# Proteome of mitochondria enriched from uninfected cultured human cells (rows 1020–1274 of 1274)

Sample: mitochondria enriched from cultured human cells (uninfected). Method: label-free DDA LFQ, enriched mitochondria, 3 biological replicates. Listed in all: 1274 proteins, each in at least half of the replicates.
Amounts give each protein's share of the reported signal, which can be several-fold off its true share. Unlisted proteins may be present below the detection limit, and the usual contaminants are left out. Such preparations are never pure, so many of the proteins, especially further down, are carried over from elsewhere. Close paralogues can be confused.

| gene | accession | abundance (ppm) | seen in | known location |
| --- | --- | --- | --- | --- |
| RAB21 | Q9UL25 | 38 | 3/3 | endoplasmic reticulum and Golgi |
| MTFR1L | Q9H019 | 38 | 3/3 | mitochondrion |
| EMC4 | Q5J8M3 | 38 | 3/3 | endoplasmic reticulum |
| RBM14 | Q96PK6 | 38 | 3/3 | nucleus and nucleolus |
| NSRP1 | Q9H0G5 | 38 | 3/3 | nucleus |
| SACM1L | Q9NTJ5 | 37 | 3/3 | endoplasmic reticulum and Golgi |
| ISCU | Q9H1K1 | 37 | 3/3 | mitochondrion and cytoplasm |
| CLCC1 | Q96S66 | 37 | 3/3 | endoplasmic reticulum |
| CHCHD4 | Q8N4Q1 | 36 | 3/3 | mitochondrion |
| U2SURP | O15042 | 36 | 3/3 | nucleus |
| HOXA5 | P20719 | 36 | 3/3 | nucleus |
| SDHAF3 | Q9NRP4 | 36 | 3/3 | mitochondrion |
| USP16 | Q9Y5T5 | 36 | 3/3 | nucleus and cytoplasm |
| STIM1 | Q13586 | 35 | 3/3 | cell membrane and endoplasmic reticulum |
| WBP11 | Q9Y2W2 | 35 | 3/3 | nucleus and cytoplasm |
| SLC30A9 | Q6PML9 | 35 | 3/3 | mitochondrion and nucleus |
| NUP210 | Q8TEM1 | 35 | 3/3 | nucleus and nuclear pore complex |
| UIMC1 | Q96RL1 | 35 | 3/3 | nucleus |
| LYRM2 | Q9NU23 | 35 | 3/3 | mitochondrion |
| SNRPB/SNRPN | P14678 | 35 | 3/3 | cytoplasm and cytosol |
| PNKD | Q8N490 | 35 | 3/3 | cell membrane and mitochondrion |
| COMTD1 | Q86VU5 | 35 | 3/3 | membrane |
| MTG2 | Q9H4K7 | 34 | 3/3 | mitochondrion |
| MARCHF5 | Q9NX47 | 34 | 3/3 | mitochondrion and endoplasmic reticulum |
| RIOK2 | Q9BVS4 | 34 | 3/3 | cytoplasm |
| TRUB1 | Q8WWH5 | 34 | 3/3 | nucleus and cytoplasm |
| TAF10 | Q12962 | 34 | 3/3 | nucleus |
| MAP7D1 | Q3KQU3 | 34 | 3/3 | cytoplasm and cytoskeleton |
| CMC4 | P56277 | 34 | 3/3 | mitochondrion |
| NUFIP2 | Q7Z417 | 34 | 3/3 | nucleus and cytoplasm |
| AKAP12 | Q02952 | 34 | 3/3 | cytoplasm and cell cortex |
| PUSL1 | Q8N0Z8 | 33 | 3/3 |  |
| EIF3B | P55884 | 33 | 3/3 | cytoplasm and stress granule |
| DARS1 | P14868 | 33 | 3/3 | cytoplasm and cytosol |
| MRS2 | Q9HD23 | 33 | 3/3 | mitochondrion |
| STARD7 | Q9NQZ5 | 33 | 3/3 | mitochondrion |
| SMARCA5 | O60264 | 33 | 2/3 | nucleus and chromosome |
| MGARP | Q8TDB4 | 33 | 3/3 | mitochondrion |
| ENDOG | Q14249 | 33 | 3/3 | mitochondrion |
| MGST3 | O14880 | 33 | 2/3 | mitochondrion |
| DHX37 | Q8IY37 | 32 | 2/3 | nucleus and nucleolus |
| IKBIP | Q70UQ0 | 32 | 3/3 | endoplasmic reticulum |
| TCF25 | Q9BQ70 | 32 | 3/3 | nucleus and cytoplasm |
| TRMU | O75648 | 32 | 3/3 | mitochondrion |
| CRYZ | Q08257 | 32 | 2/3 | cytoplasm |
| NLRX1 | Q86UT6 | 32 | 3/3 | mitochondrion |
| MACROD1 | Q9BQ69 | 32 | 3/3 | nucleus |
| EEF1E1 | O43324 | 31 | 3/3 | cytoplasm and cytosol |
| PTBP1 | P26599 | 31 | 3/3 | nucleus |
| SSR3 | Q9UNL2 | 31 | 3/3 | endoplasmic reticulum |
| GTPBP3 | Q969Y2 | 31 | 3/3 | mitochondrion and cytoplasm |
| RNASEH1 | O60930 | 31 | 3/3 | cytoplasm |
| COQ9 | O75208 | 31 | 3/3 | mitochondrion |
| IK | Q13123 | 31 | 3/3 | nucleus and nucleoplasm |
| FOXRED1 | Q96CU9 | 30 | 3/3 | mitochondrion |
| SNRPF | P62306 | 30 | 3/3 | cytoplasm and cytosol |
| MLEC | Q14165 | 30 | 3/3 | endoplasmic reticulum |
| CCDC59 | Q9P031 | 30 | 3/3 | nucleus |
| TEFM | Q96QE5 | 30 | 3/3 | mitochondrion |
| PRELID1 | Q9Y255 | 30 | 3/3 | mitochondrion |
| HNRNPA0 | Q13151 | 30 | 3/3 | nucleus |
| STT3B | Q8TCJ2 | 30 | 2/3 | endoplasmic reticulum |
| YWHAZ | P63104 | 30 | 3/3 | cytoplasm and melanosome |
| TMEM43 | Q9BTV4 | 29 | 2/3 | endoplasmic reticulum and nucleus |
| TSPO | P30536 | 29 | 3/3 | mitochondrion |
| PRXL2A | Q9BRX8 | 28 | 3/3 | cytoplasm and secreted |
| ELAVL1 | Q15717 | 28 | 2/3 | cytoplasm and nucleus |
| SNRPE | P62304 | 28 | 3/3 | cytoplasm and cytosol |
| RHOG | P84095 | 28 | 3/3 | cell membrane |
| SLU7 | O95391 | 28 | 2/3 | nucleus and cytoplasm |
| BCLAF1 | Q9NYF8 | 28 | 3/3 | cytoplasm and nucleus |
| COQ7 | Q99807 | 28 | 3/3 | mitochondrion and nucleus |
| C8orf33 | Q9H7E9 | 28 | 3/3 |  |
| SNW1 | Q13573 | 28 | 3/3 | nucleus |
| C1orf174 | Q8IYL3 | 28 | 3/3 | nucleus |
| OBSL1 | O75147 | 27 | 3/3 | cytoplasm and cytoskeleton |
| NUBPL | Q8TB37 | 27 | 3/3 | mitochondrion |
| ACSL1 | P33121 | 27 | 3/3 | mitochondrion and peroxisome |
| TRAM1 | Q15629 | 27 | 3/3 | endoplasmic reticulum |
| NOP14 | P78316 | 27 | 2/3 | nucleus and nucleolus |
| HLA-C | P10321 | 27 | 3/3 | cell membrane and endoplasmic reticulum |
| PPOX | P50336 | 27 | 3/3 | mitochondrion |
| TXNRD2 | Q9NNW7 | 27 | 3/3 | mitochondrion |
| EIF3F | O00303 | 26 | 3/3 | cytoplasm |
| FEM1B | Q9UK73 | 26 | 3/3 | cytoplasm and nucleus |
| MECR | Q9BV79 | 26 | 3/3 | mitochondrion and cytoplasm |
| PRPF3 | O43395 | 26 | 3/3 | nucleus |
| NOLC1 | Q14978 | 26 | 3/3 | nucleus and nucleolus |
| CWC25 | Q9NXE8 | 26 | 3/3 | nucleus |
| NTHL1 | P78549 | 25 | 3/3 | nucleus and mitochondrion |
| SMDT1 | Q9H4I9 | 25 | 3/3 | mitochondrion |
| TMEM160 | Q9NX00 | 25 | 3/3 | mitochondrion |
| COPA | P53621 | 25 | 2/3 | cytoplasm and Golgi |
| PRDX1 | Q06830 | 25 | 3/3 | cytoplasm and melanosome |
| PQBP1 | O60828 | 25 | 3/3 | nucleus and cytoplasmic granule |
| MXRA7 | K7EQX8 | 25 | 3/3 |  |
| MPV17L2 | Q567V2 | 25 | 3/3 | membrane and mitochondrion |
| RARS1 | P54136 | 24 | 3/3 | cytoplasm and cytosol |
| KHDRBS1 | Q07666 | 24 | 3/3 | nucleus and cytoplasm |
| GHITM | Q9H3K2 | 24 | 3/3 | mitochondrion |
| NUDT19 | A8MXV4 | 24 | 2/3 | peroxisome |
| HSPA13 | P48723 | 24 | 2/3 | microsome and endoplasmic reticulum |
| SDHD | O14521 | 24 | 3/3 | mitochondrion |
| SP9 | P0CG40 | 23 | 3/3 | nucleus |
| ZBTB10 | Q96DT7 | 23 | 2/3 | nucleus |
| FASTKD2 | Q9NYY8 | 23 | 2/3 | mitochondrion |
| FAM210A | Q96ND0 | 23 | 3/3 | membrane and mitochondrion |
| NOP56 | O00567 | 23 | 3/3 | nucleus and nucleolus |
| STT3A | P46977 | 23 | 2/3 | endoplasmic reticulum |
| ZFP91 | Q96JP5 | 23 | 3/3 | nucleus |
| PARK7 | Q99497 | 23 | 2/3 | cell membrane and cytoplasm |
| TOP1MT | Q969P6 | 23 | 3/3 | mitochondrion |
| SLC3A2 | P08195 | 22 | 2/3 | apical cell membrane and cell membrane |
| MACROH2A1 | O75367 | 22 | 3/3 | nucleus and chromosome |
| GLDC | P23378 | 22 | 3/3 | mitochondrion |
| OSBPL8 | Q9BZF1 | 22 | 3/3 | endoplasmic reticulum and nucleus |
| BTF3 | P20290 | 22 | 2/3 | cytoplasm and nucleus |
| AASS | Q9UDR5 | 22 | 3/3 | mitochondrion |
| SLC25A16 | P16260 | 22 | 3/3 | mitochondrion |
| LSS | P48449 | 22 | 3/3 | endoplasmic reticulum |
| GNL3L | Q9NVN8 | 22 | 3/3 | nucleus and nucleolus |
| PEX3 | P56589 | 22 | 3/3 | peroxisome |
| THAP11 | Q96EK4 | 21 | 3/3 | nucleus and cytoplasm |
| EIF2S2 | P20042 | 21 | 3/3 | cytoplasm and cytosol |
| SDR39U1 | Q9NRG7 | 21 | 3/3 |  |
| SON | P18583 | 21 | 3/3 | nucleus |
| LYPLA1 | O75608 | 21 | 3/3 | cytoplasm and cell membrane |
| DDX52 | Q9Y2R4 | 21 | 3/3 | nucleus and nucleolus |
| TRMT61B | Q9BVS5 | 21 | 3/3 | mitochondrion |
| GFM2 | Q969S9 | 21 | 3/3 | mitochondrion |
| PCYT1A | P49585 | 21 | 2/3 | cytoplasm and cytosol |
| ALDH1L1 | O75891 | 21 | 3/3 | cytoplasm and cytosol |
| PDK1 | Q15118 | 20 | 3/3 | mitochondrion |
| TRMT2A | Q8IZ69 | 20 | 3/3 | cytoplasm and cytosol |
| SNRPB2 | P08579 | 20 | 3/3 | nucleus |
| MTRFR | Q9H3J6 | 20 | 3/3 | mitochondrion |
| GRPEL2 | Q8TAA5 | 20 | 3/3 | mitochondrion |
| LMNA | P02545 | 20 | 3/3 | nucleus and nucleoplasm |
| GRHPR | Q9UBQ7 | 20 | 3/3 |  |
| BMS1 | Q14692 | 20 | 3/3 | nucleus and nucleolus |
| TEDC1 | Q86SX3 | 20 | 3/3 | cell projection and cilium |
| TUBG1/TUBG2 | P23258 | 19 | 2/3 | cytoplasm and cytoskeleton |
| SNRPA1 | P09661 | 19 | 2/3 | nucleus |
| CCSAP | Q6IQ19 | 19 | 2/3 | cytoplasm and cytoskeleton |
| CIRBP | Q14011 | 19 | 3/3 | nucleus and nucleoplasm |
| PPIL3 | Q9H2H8 | 19 | 2/3 |  |
| ABCF1 | Q8NE71 | 19 | 2/3 | cytoplasm and nucleus |
| VMA22 | Q96NT0 | 19 | 3/3 | endosome and lysosome |
| SPCS3 | P61009 | 19 | 3/3 | endoplasmic reticulum |
| EPB41 | P11171 | 18 | 3/3 | cytoplasm and cytoskeleton |
| VMA12 | Q8N511 | 18 | 3/3 | cytoplasmic vesicle and copi-coated vesicle membrane |
| EIF3L | Q9Y262 | 18 | 2/3 | cytoplasm |
| SERBP1 | Q8NC51 | 18 | 3/3 | cytoplasm and nucleus |
| STX17 | P56962 | 18 | 3/3 | endoplasmic reticulum and smooth endoplasmic reticulum membrane |
| MED19 | A0JLT2 | 18 | 3/3 | nucleus |
| NOP10 | Q9NPE3 | 18 | 3/3 | nucleus and nucleolus |
| TTC1 | Q99614 | 18 | 3/3 |  |
| EIF3E | P60228 | 18 | 3/3 | cytoplasm and nucleus |
| BCKDHB | P21953 | 17 | 3/3 | mitochondrion |
| EIF4G2 | P78344 | 17 | 3/3 |  |
| FUS | P35637 | 17 | 3/3 | nucleus |
| NOL7 | Q9UMY1 | 17 | 2/3 | nucleus and nucleolus |
| RAB18 | Q9NP72 | 17 | 3/3 | endoplasmic reticulum and Golgi |
| RIOX2 | Q8IUF8 | 17 | 2/3 | nucleus and nucleolus |
| HMGN2 | P05204 | 17 | 3/3 | nucleus and cytoplasm |
| COX19 | Q49B96 | 17 | 3/3 | cytoplasm and cytosol |
| LDHA | P00338 | 17 | 3/3 | cytoplasm |
| GTPBP4 | Q9BZE4 | 16 | 3/3 | nucleus and nucleolus |
| TMX3 | Q96JJ7 | 16 | 2/3 | endoplasmic reticulum |
| NDUFAF7 | Q7L592 | 16 | 3/3 | mitochondrion |
| RBM25 | P49756 | 16 | 3/3 | nucleus and cytoplasm |
| DNAJB12 | Q9NXW2 | 16 | 2/3 | endoplasmic reticulum and nucleus |
| FABP5 | Q01469 | 16 | 2/3 | cytoplasm and nucleus |
| EI24 | O14681 | 15 | 3/3 | nucleus and cytoplasm |
| AIMP2 | Q13155 | 15 | 3/3 | cytoplasm and cytosol |
| KLHDC4 | Q8TBB5 | 15 | 3/3 |  |
| HMGA2 | P52926 | 15 | 2/3 | nucleus |
| EMC10 | Q5UCC4 | 15 | 2/3 | endoplasmic reticulum and secreted |
| MCUB | Q9NWR8 | 15 | 3/3 | mitochondrion |
| STEEP1 | Q9H5V9 | 15 | 2/3 | cytoplasm and endoplasmic reticulum |
| ALKBH2 | Q6NS38 | 15 | 3/3 | nucleus and nucleolus |
| PRPF6 | O94906 | 15 | 3/3 | nucleus and nucleoplasm |
| RCN1 | Q15293 | 14 | 2/3 | endoplasmic reticulum |
| INO80B | Q9C086 | 14 | 2/3 | nucleus and nucleolus |
| SCAMP3 | O14828 | 14 | 2/3 | membrane |
| HEXIM1 | O94992 | 14 | 3/3 | nucleus and cytoplasm |
| IPO5 | O00410 | 14 | 2/3 | cytoplasm and nucleus |
| C15orf61 | A6NNL5 | 14 | 3/3 | secreted |
| NDUFAF8 | A1L188 | 14 | 2/3 | mitochondrion |
| TP53 | P04637 | 14 | 3/3 | cytoplasm and nucleus |
| SGPL1 | O95470 | 14 | 3/3 | endoplasmic reticulum |
| CDC7 | O00311 | 14 | 2/3 | nucleus |
| DNAJC7 | Q99615 | 14 | 3/3 | cytoplasm and nucleus |
| RUVBL1 | Q9Y265 | 14 | 3/3 | nucleus and nucleoplasm |
| KDM4D | Q6B0I6 | 13 | 3/3 | nucleus |
| THEM6 | Q8WUY1 | 13 | 2/3 | secreted |
| PRPF40A | O75400 | 13 | 3/3 | nucleus |
| DDX46 | A0A0C4DG89 | 13 | 3/3 |  |
| NOP58 | Q9Y2X3 | 13 | 3/3 | nucleus and nucleolus |
| BCL2L11 | O43521 | 13 | 3/3 | endomembrane system and mitochondrion |
| DNTTIP1 | Q9H147 | 13 | 3/3 | nucleus |
| GNL3 | Q9BVP2 | 12 | 2/3 | nucleus and nucleolus |
| MLF1 | P58340 | 12 | 3/3 | cytoplasm and nucleus |
| MTO1 | Q9Y2Z2 | 12 | 3/3 | mitochondrion |
| H1-0 | P07305 | 12 | 3/3 | nucleus and chromosome |
| XRCC5 | P13010 | 12 | 3/3 | nucleus and nucleolus |
| SF3B1 | O75533 | 12 | 3/3 | nucleus |
| RPL26L1 | Q9UNX3 | 12 | 3/3 |  |
| NIPSNAP3A | Q9UFN0 | 12 | 3/3 | cytoplasm and cytosol |
| DERL1 | Q9BUN8 | 12 | 3/3 | endoplasmic reticulum |
| CCDC8 | Q9H0W5 | 12 | 2/3 | cytoplasm and cytoskeleton |
| SREK1IP1 | Q8N9Q2 | 11 | 2/3 |  |
| SRPK1 | Q96SB4 | 11 | 3/3 | cytoplasm and nucleus |
| IMMP2L | Q96T52 | 11 | 3/3 | mitochondrion |
| FTSJ3 | Q8IY81 | 11 | 2/3 | nucleus and nucleolus |
| MARS2 | Q96GW9 | 11 | 3/3 | mitochondrion |
| MIF | P14174 | 11 | 2/3 | secreted and cytoplasm |
| SNRNP200 | O75643 | 10 | 3/3 | nucleus |
| MTFMT | Q96DP5 | 10 | 3/3 | mitochondrion |
| TPI1 | P60174 | 10 | 3/3 | cytoplasm |
| DSP | P15924 | 10 | 3/3 | cell junction and desmosome |
| HSD17B8 | Q92506 | 10 | 3/3 | mitochondrion |
| GNG12 | Q9UBI6 | 9.8 | 2/3 | cell membrane |
| SNRNP70 | P08621 | 9.7 | 2/3 | nucleus and nucleoplasm |
| DNTTIP2 | Q5QJE6 | 9.3 | 3/3 | nucleus and nucleolus |
| EEF2 | P13639 | 9.3 | 3/3 | cytoplasm and nucleus |
| GSR | P00390 | 8.6 | 2/3 | mitochondrion and cytoplasm |
| SENP2 | Q9HC62 | 8.5 | 3/3 | nucleus and nuclear pore complex |
| CAT | P04040 | 7.8 | 2/3 | peroxisome |
| NOMO2/NOMO3 | Q5JPE7 | 7.8 | 2/3 | endoplasmic reticulum |
| PTCD2 | Q8WV60 | 7.7 | 3/3 | mitochondrion |
| FARS2 | O95363 | 7.7 | 3/3 | mitochondrion |
| PITPNB | P48739 | 7.6 | 2/3 | Golgi and endoplasmic reticulum |
| PPDPF | Q9H3Y8 | 7.3 | 2/3 |  |
| SLC25A30 | Q5SVS4 | 7.1 | 2/3 | mitochondrion |
| RBM4 | Q9BWF3 | 7 | 3/3 | nucleus and nucleolus |
| MPV17 | P39210 | 6.9 | 2/3 | mitochondrion |
| SERAC1 | Q96JX3 | 6.8 | 3/3 | mitochondrion and endoplasmic reticulum |
| DHRS2 | Q13268 | 6.8 | 3/3 | mitochondrion and nucleus |
| NFYA | P23511 | 6.7 | 2/3 | nucleus |
| PTDSS1 | P48651 | 6.6 | 2/3 | endoplasmic reticulum |
| CCT3 | P49368 | 6.2 | 3/3 | cytoplasm |
| TUBB | P07437 | 6.1 | 3/3 | cytoplasm and cytoskeleton |
| ACBD5 | Q5T8D3 | 6.1 | 2/3 | peroxisome |
| PNPLA8 | Q9NP80 | 6 | 3/3 | endoplasmic reticulum and mitochondrion |
| DKC1 | O60832 | 5.8 | 3/3 | nucleus and nucleolus |
| OFD1 | O75665 | 5.6 | 3/3 | cytoplasm and cytoskeleton |
| U2AF1 | Q01081 | 5.3 | 2/3 | nucleus |
| PCCA | P05165 | 5.1 | 2/3 | mitochondrion |
| C22orf39 | Q6P5X5 | 4.6 | 2/3 | synapse and synaptic cleft |
| CLTC | Q00610 | 3.7 | 2/3 | cytoplasmic vesicle membrane and membrane |
| EIF5B | O60841 | 3.2 | 3/3 | cytoplasm |
| CEP135 | Q66GS9 | 2.6 | 2/3 | cytoplasm and cytoskeleton |
| PSMC3 | R4GNH3 | 2.3 | 2/3 |  |
| PNN | Q9H307 | 0.67 | 2/3 | nucleus and cell junction |